## TMEM165 (GDT1 family protein) in Bos taurus

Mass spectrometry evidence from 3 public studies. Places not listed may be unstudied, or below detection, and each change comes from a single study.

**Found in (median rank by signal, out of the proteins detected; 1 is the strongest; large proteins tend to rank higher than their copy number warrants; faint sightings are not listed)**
* cumulus cells [no. 380 of 2100 (1 study)]
* myoblasts [no. 1000 of 4800 (1 study)]
* granulosa cells [no. 2400 of 4100 (1 study)]

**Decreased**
* primary bovine myoblast lines derived from skeletal muscle and expanded in culture | conventional differentiation medium vs undifferentiated myoblasts in myoblast medium | 1.6x (n=2)